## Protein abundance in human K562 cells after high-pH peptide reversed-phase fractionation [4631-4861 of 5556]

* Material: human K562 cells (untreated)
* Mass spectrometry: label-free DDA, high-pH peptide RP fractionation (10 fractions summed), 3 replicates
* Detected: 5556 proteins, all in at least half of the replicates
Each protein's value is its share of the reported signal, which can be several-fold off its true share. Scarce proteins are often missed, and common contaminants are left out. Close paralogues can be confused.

gene,name,amount (ppm)
GINS1,DNA replication complex GINS protein PSF1,6
FAM117A,Protein FAM117A,6
DCTN5,Dynactin subunit 5,6
R3HDM1,R3H domain-containing protein 1,6
MAGEA12,Melanoma-associated antigen 12,6
CASKIN2,Caskin-2,5.9
PANK1,Pantothenate kinase 1,5.9
ZBTB7B,Zinc finger and BTB domain-containing protein 7B,5.9
SLC39A14,Metal cation symporter ZIP14,5.9
ATXN3,Ataxin-3,5.9
DCAF6,DDB1- and CUL4-associated factor 6,5.9
KLF16,Krueppel-like factor 16,5.9
JADE3,Protein Jade-3,5.9
CHKA,Choline kinase alpha,5.9
PHF20,PHD finger protein 20,5.9
EPS8L2,Epidermal growth factor receptor kinase substrate 8-like protein 2,5.9
EIF4ENIF1,Eukaryotic translation initiation factor 4E transporter,5.9
TIMM29,Mitochondrial import inner membrane translocase subunit Tim29,5.9
MPDU1,Mannose-P-dolichol utilization defect 1 protein,5.9
UMAD1,UBAP1-MVB12-associated (UMA)-domain containing protein 1,5.8
PUS10,tRNA pseudouridine synthase Pus10,5.8
TBP,TATA-box-binding protein,5.8
PAGR1,PAXIP1-associated glutamate-rich protein 1,5.8
FBXL18,F-box/LRR-repeat protein 18,5.8
SDHAF3,"Succinate dehydrogenase assembly factor 3, mitochondrial",5.8
USF1,Upstream stimulatory factor 1,5.8
SLC7A6OS,Probable RNA polymerase II nuclear localization protein SLC7A6OS,5.8
RFX1,MHC class II regulatory factor RFX1,5.8
BCL7B,B-cell CLL/lymphoma 7 protein family member B,5.8
ZFAND5,AN1-type zinc finger protein 5,5.8
GLB1L2,Beta-galactosidase-1-like protein 2,5.8
RAI1,Retinoic acid-induced protein 1,5.8
ASAP1,"Arf-GAP with SH3 domain, ANK repeat and PH domain-containing protein 1",5.7
COG8,Conserved oligomeric Golgi complex subunit 8,5.7
SNX8,Sorting nexin-8,5.7
STK3,Serine/threonine-protein kinase 3,5.7
TMEM106B,Transmembrane protein 106B,5.7
STX16,Syntaxin-16,5.7
SMAD5,Mothers against decapentaplegic homolog 5,5.7
ZCCHC4,rRNA N(6)-adenosine-methyltransferase ZCCHC4,5.7
SIRT6,NAD-dependent protein deacylase sirtuin-6,5.7
PKMYT1,Membrane-associated tyrosine- and threonine-specific cdc2-inhibitory kinase,5.7
CTSA,Lysosomal protective protein,5.6
KIF13A,Kinesin-like protein KIF13A,5.6
PIGS,GPI-anchor transamidase component PIGS,5.6
FBXO46,F-box only protein 46,5.6
ANXA13,Annexin A13,5.6
STXBP4,Syntaxin-binding protein 4,5.6
CBX4,E3 SUMO-protein ligase CBX4,5.6
MED16,Mediator of RNA polymerase II transcription subunit 16,5.6
SLC19A1,Reduced folate transporter,5.6
PIP5K1A,Phosphatidylinositol 4-phosphate 5-kinase type-1 alpha,5.6
TMEM214,Transmembrane protein 214,5.6
ANKRD39,Ankyrin repeat domain-containing protein 39,5.6
PRPF18,Pre-mRNA-splicing factor 18,5.6
PREB,Guanine nucleotide-exchange factor SEC12,5.6
METTL8,"tRNA N(3)-cytidine methyltransferase METTL8, mitochondrial",5.6
TDRD3,Tudor domain-containing protein 3,5.6
INA,Alpha-internexin,5.6
EDRF1,Erythroid differentiation-related factor 1,5.5
CLCN7,H(+)/Cl(-) exchange transporter 7,5.5
PSD4,PH and SEC7 domain-containing protein 4,5.5
FUCA2,Plasma alpha-L-fucosidase,5.5
SMARCA2,SWI/SNF-related matrix-associated actin-dependent regulator of chromatin subfamily A member 2,5.5
ZNF618,Zinc finger protein 618,5.5
SALL2,Sal-like protein 2,5.5
GON7,EKC/KEOPS complex subunit GON7,5.5
MRPS18C,Small ribosomal subunit protein bS18m,5.5
PRKD2,Serine/threonine-protein kinase D2,5.4
ZNF316,Zinc finger protein 316,5.4
GSTM5,Glutathione S-transferase Mu 5,5.4
GK,Glycerol kinase,5.4
PLBD2,Putative phospholipase B-like 2,5.4
USE1,Vesicle transport protein USE1,5.4
MOCOS,Molybdenum cofactor sulfurase,5.4
B4GALT3,"Beta-1,4-galactosyltransferase 3",5.4
PPP6R2,Serine/threonine-protein phosphatase 6 regulatory subunit 2,5.3
MBD4,Methyl-CpG-binding domain protein 4,5.3
ITGAV,Integrin alpha-V,5.3
GAGE10,G antigen 10,5.3
C1R,Complement C1r subcomponent,5.3
NFYA,Nuclear transcription factor Y subunit alpha,5.3
CIAO3,Cytosolic iron-sulfur assembly component 3,5.3
KRAS,GTPase KRas,5.3
CYSTM1,Cysteine-rich and transmembrane domain-containing protein 1,5.3
PDK1,"[Pyruvate dehydrogenase (acetyl-transferring)] kinase isozyme 1, mitochondrial",5.3
RC3H1,Roquin-1,5.3
AKR1B1,Aldo-keto reductase family 1 member B1,5.3
OMA1,"Metalloendopeptidase OMA1, mitochondrial",5.3
HMBOX1,Homeobox-containing protein 1,5.3
ATG12,Ubiquitin-like protein ATG12,5.2
SMG1,Serine/threonine-protein kinase SMG1,5.2
ZBTB8OS,Protein archease,5.2
BLTP3A,Bridge-like lipid transfer protein family member 3A,5.2
MIEF1,Mitochondrial dynamics protein MIEF1,5.2
NME3,Nucleoside diphosphate kinase 3,5.2
DAGLB,Diacylglycerol lipase-beta,5.2
CLCN3,H(+)/Cl(-) exchange transporter 3,5.2
GTPBP2,GTP-binding protein 2,5.2
SWAP70,Switch-associated protein 70,5.2
FLCN,Folliculin,5.2
DCLRE1C,Protein artemis,5.2
POGLUT3,Protein O-glucosyltransferase 3,5.2
FBXO9,F-box only protein 9,5.2
ELF2,ETS-related transcription factor Elf-2,5.2
CIC,Protein capicua homolog,5.1
DDX19B,ATP-dependent RNA helicase DDX19B,5.1
PUSL1,tRNA pseudouridine synthase-like 1,5.1
PLA2G12A,Group XIIA secretory phospholipase A2,5.1
TSR2,Pre-rRNA-processing protein TSR2 homolog,5.1
TICAM2,TIR domain-containing adapter molecule 2,5.1
CDC7,Cell division cycle 7-related protein kinase,5.1
MYH7B,Myosin-7B,5.1
DCAF11,DDB1- and CUL4-associated factor 11,5.1
DNAJC5,DnaJ homolog subfamily C member 5,5.1
SMG6,Telomerase-binding protein EST1A,5.1
AASDH,Beta-alanine-activating enzyme,5.1
CHRAC1,Chromatin accessibility complex protein 1,5.1
RMI1,RecQ-mediated genome instability protein 1,5
NR2C2,Nuclear receptor subfamily 2 group C member 2,5
KIF3A,Kinesin-like protein KIF3A,5
RAB23,Ras-related protein Rab-23,5
C4A,Complement C4-A,5
CCNC,Cyclin-C,5
KDM3A,Lysine-specific demethylase 3A,5
INF2,Inverted formin-2,5
GTF3C6,General transcription factor 3C polypeptide 6,5
SPTBN2,"Spectrin beta chain, non-erythrocytic 2",5
VPS8,Vacuolar protein sorting-associated protein 8 homolog,5
MTIF3,"Translation initiation factor IF-3, mitochondrial",5
ZDHHC5,Palmitoyltransferase ZDHHC5,5
DERA,Deoxyribose-phosphate aldolase,4.9
TBC1D7,TBC1 domain family member 7,4.9
GCHFR,GTP cyclohydrolase 1 feedback regulatory protein,4.9
DUSP11,RNA/RNP complex-1-interacting phosphatase,4.9
REEP5,Receptor expression-enhancing protein 5,4.9
ANKRD49,Ankyrin repeat domain-containing protein 49,4.9
C11orf68,UPF0696 protein C11orf68,4.9
KMT2C,Histone-lysine N-methyltransferase 2C,4.9
ENOX2,Ecto-NOX disulfide-thiol exchanger 2,4.9
PGGT1B,Geranylgeranyl transferase type-1 subunit beta,4.9
TMEM30A,Cell cycle control protein 50A,4.9
ZCCHC7,Zinc finger CCHC domain-containing protein 7,4.9
Q6ZSR9,Uncharacterized protein FLJ45252,4.8
FANCA,Fanconi anemia group A protein,4.8
EHBP1,EH domain-binding protein 1,4.8
NEDD4L,E3 ubiquitin-protein ligase NEDD4-like,4.8
ARHGAP21,Rho GTPase-activating protein 21,4.8
ARID3B,AT-rich interactive domain-containing protein 3B,4.8
LPIN1,Phosphatidate phosphatase LPIN1,4.8
KMT5C,Histone-lysine N-methyltransferase KMT5C,4.8
POT1,Protection of telomeres protein 1,4.8
B4GALT1,"Beta-1,4-galactosyltransferase 1",4.8
MCPH1,Microcephalin,4.8
ZNF146,Zinc finger protein OZF,4.8
GHDC,GH3 domain-containing protein,4.7
NAA35,"N-alpha-acetyltransferase 35, NatC auxiliary subunit",4.7
ALAS1,"5-aminolevulinate synthase, non-specific, mitochondrial",4.7
RDH11,Retinol dehydrogenase 11,4.7
MAN1B1,"Endoplasmic reticulum mannosyl-oligosaccharide 1,2-alpha-mannosidase",4.7
ME1,NADP-dependent malic enzyme,4.7
UBN1,Ubinuclein-1,4.7
DBF4,Protein DBF4 homolog A,4.7
GCC1,GRIP and coiled-coil domain-containing protein 1,4.7
WDR41,WD repeat-containing protein 41,4.7
FARP2,"FERM, ARHGEF and pleckstrin domain-containing protein 2",4.6
SHOC2,Leucine-rich repeat protein SHOC-2,4.6
EIF2AK4,eIF-2-alpha kinase GCN2,4.6
SLC27A4,Long-chain fatty acid transport protein 4,4.6
NOL12,Nucleolar protein 12,4.6
CUL7,Cullin-7,4.6
FLYWCH2,FLYWCH family member 2,4.6
TADA2B,Transcriptional adapter 2-beta,4.6
MT-CO1,Cytochrome c oxidase subunit 1,4.6
UBE2E1,Ubiquitin-conjugating enzyme E2 E1,4.6
SLC39A10,Zinc transporter ZIP10,4.6
PRR12,Proline-rich protein 12,4.6
EDEM3,ER degradation-enhancing alpha-mannosidase-like protein 3,4.6
TMT1A,Thiol S-methyltransferase TMT1A,4.6
FBH1,F-box DNA helicase 1,4.6
SPNS1,Protein spinster homolog 1,4.6
AMDHD2,N-acetylglucosamine-6-phosphate deacetylase,4.5
NEDD1,Protein NEDD1,4.5
YEATS2,YEATS domain-containing protein 2,4.5
PTGR2,Prostaglandin reductase 2,4.5
NEU3,Sialidase-3,4.5
AKAP11,A-kinase anchor protein 11,4.5
NT5DC3,5'-nucleotidase domain-containing protein 3,4.5
RPAP2,Putative RNA polymerase II subunit B1 CTD phosphatase RPAP2,4.5
DEF6,Differentially expressed in FDCP 6 homolog,4.5
HEATR5A,HEAT repeat-containing protein 5A,4.5
SRSF8,Serine/arginine-rich splicing factor 8,4.5
MED18,Mediator of RNA polymerase II transcription subunit 18,4.5
CRAMP1,Protein cramped-like,4.5
JRK,Jerky protein homolog,4.5
NUDT12,NAD-capped RNA hydrolase NUDT12,4.5
UBAP1,Ubiquitin-associated protein 1,4.5
THEMIS2,Protein THEMIS2,4.5
PDZD8,PDZ domain-containing protein 8,4.5
SETMAR,Histone-lysine N-methyltransferase SETMAR,4.5
SDSL,Serine dehydratase-like,4.5
MTRR,Methionine synthase reductase,4.5
RCCD1,RCC1 domain-containing protein 1,4.5
AKT1,RAC-alpha serine/threonine-protein kinase,4.4
ELOVL5,Very long chain fatty acid elongase 5,4.4
RBFA,"Putative ribosome-binding factor A, mitochondrial",4.4
DHX40,Probable ATP-dependent RNA helicase DHX40,4.4
NHEJ1,Non-homologous end-joining factor 1,4.4
SLC38A2,Sodium-coupled neutral amino acid symporter 2,4.4
ADARB1,Double-stranded RNA-specific editase 1,4.4
C11orf98,Uncharacterized protein C11orf98,4.4
IRF2BPL,Probable E3 ubiquitin-protein ligase IRF2BPL,4.4
RASA3,Ras GTPase-activating protein 3,4.4
ENO3,Beta-enolase,4.4
KIAA0319L,Dyslexia-associated protein KIAA0319-like protein,4.4
DPH6,Diphthine--ammonia ligase,4.4
DNA2,DNA replication ATP-dependent helicase/nuclease DNA2,4.4
DTWD2,tRNA-uridine aminocarboxypropyltransferase 2,4.3
ATP2A3,Sarcoplasmic/endoplasmic reticulum calcium ATPase 3,4.3
ZBTB7A,Zinc finger and BTB domain-containing protein 7A,4.3
SCAMP1,Secretory carrier-associated membrane protein 1,4.3
SCYL3,Protein-associating with the carboxyl-terminal domain of ezrin,4.3
GNPDA2,Glucosamine-6-phosphate deaminase 2,4.3
SPG11,Spatacsin,4.3
RAP2C,Ras-related protein Rap-2c,4.3
YIPF6,Protein YIPF6,4.3
RNF220,E3 ubiquitin-protein ligase RNF220,4.3
SCARB1,Scavenger receptor class B member 1,4.3
ARL5B,ADP-ribosylation factor-like protein 5B,4.3
MIDEAS,Mitotic deacetylase-associated SANT domain protein,4.3
SLC27A2,Long-chain fatty acid transport protein 2,4.3